# Gallus gallus Protein YIPF (YIPF1)

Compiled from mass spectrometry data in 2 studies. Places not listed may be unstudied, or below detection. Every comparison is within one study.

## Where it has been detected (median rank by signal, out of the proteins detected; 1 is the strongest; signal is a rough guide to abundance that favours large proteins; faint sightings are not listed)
  liver — no. 2800 of 5300 (1 study)

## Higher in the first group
  day 15 vs day 1 of chondrogenic culture, in chondrogenic micromass cultures from chicken embryonic limb bud chondroprogenitor cells: 4.4× (n=3)
  day 6 vs day 1 of chondrogenic culture, in chondrogenic micromass cultures from chicken embryonic limb bud chondroprogenitor cells: 2.3× (n=3)